## Nuclear segregation protein (TCDM_00418) in Trypanosoma cruzi [V5BS50]

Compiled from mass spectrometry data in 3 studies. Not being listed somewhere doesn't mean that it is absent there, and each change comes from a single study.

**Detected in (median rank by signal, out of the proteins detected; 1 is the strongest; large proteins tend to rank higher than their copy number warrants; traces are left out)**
- cultured cells | #230 of 3200 (3 studies, 140 to 790)
- cultured cells (Trypanosoma cruzi with Rattus norvegicus) | #650 of 3100 (1 study)
- cultured cells | #1200 of 1900 (1 study)

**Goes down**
- Trypanosoma cruzi Sylvio X10 metacyclic trypomastigotes purified from culture vs Trypanosoma cruzi Sylvio X10 epimastigotes from axenic culture | metacyclic trypomastigotes vs epimastigotes | 1.9-fold (n=4)
- Trypanosoma cruzi Sylvio X10 amastigotes purified from infected H9-C2 cardiomyocyte cultures vs Trypanosoma cruzi Sylvio X10 epimastigotes from axenic culture | amastigotes vs epimastigotes | 3.3-fold (n=4)